## Cryptococcus neoformans CNAG_05068 – GTP-binding protein ypt1 [J9VIQ6]

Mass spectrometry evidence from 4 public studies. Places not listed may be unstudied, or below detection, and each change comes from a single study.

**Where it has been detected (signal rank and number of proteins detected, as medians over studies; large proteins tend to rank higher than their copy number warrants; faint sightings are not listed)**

- cultured cells  rank 260 of 2700 (3 studies, 150 to 280)

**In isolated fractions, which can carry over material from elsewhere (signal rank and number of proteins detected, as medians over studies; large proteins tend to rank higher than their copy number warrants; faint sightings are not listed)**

- cultured cells, cytoplasm  rank 140 of 820 (1 study)

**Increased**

- Cryptococcus neoformans KN99 cells; DMEM at 37°C and 5% CO2 vs YPD at 30°C, wild type: 2.5x (n=4)